== Canis lupus ASPN – Asporin [E2RBW8] ==

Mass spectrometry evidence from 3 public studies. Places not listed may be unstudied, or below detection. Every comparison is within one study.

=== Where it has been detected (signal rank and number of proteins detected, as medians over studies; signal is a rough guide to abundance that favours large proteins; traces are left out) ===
mammary gland stroma — no. 22 of 160 (1 study)
mammary tumor — no. 99 of 2000 (1 study)
bone — no. 52 of 110 (1 study)

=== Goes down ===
laser-capture microdissected stroma of canine simple mammary carcinoma tissue; cancer-associated stroma vs matched normal stroma: 2.6-fold (n=14)